**Small molecules identified in raw tubers of the red-fleshed potato cultivar Mountain Rose (Solanum tuberosum)**

Tubers of Mountain Rose, a potato cultivar with red skin and flesh, were analysed raw by C18 reversed-phase LC-MS/MS in positive ion mode. Metabolites were annotated by comparing their fragmentation spectra with public spectral libraries, which favours compounds that ionise and fragment readily. The red pigment of such potatoes comes from anthocyanins built on the flavonoid pathway.

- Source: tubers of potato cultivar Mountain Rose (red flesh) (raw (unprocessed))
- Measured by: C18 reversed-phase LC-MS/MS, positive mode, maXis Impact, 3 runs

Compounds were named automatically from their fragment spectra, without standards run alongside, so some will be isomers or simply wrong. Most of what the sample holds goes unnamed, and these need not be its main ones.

Afzelechin: seen in 3 of 3 runs; Coumaroylputrescine: seen in 3 of 3 runs; N6-Succinyladenosine: seen in 3 of 3 runs; Tryptophan: seen in 3 of 3 runs; Feruloylputrescine: seen in 2 of 3 runs; Kynurenine: seen in 2 of 3 runs; Tyrosine: seen in 2 of 3 runs.

Afzelechin is a flavan-3-ol of the same hydroxylation pattern as pelargonidin, the anthocyanidin behind red potato flesh. Coumaroylputrescine and feruloylputrescine, putrescine conjugates of hydroxycinnamic acids, are characteristic tuber phenolamides. Kynurenine, a tryptophan breakdown product, was matched alongside tryptophan itself.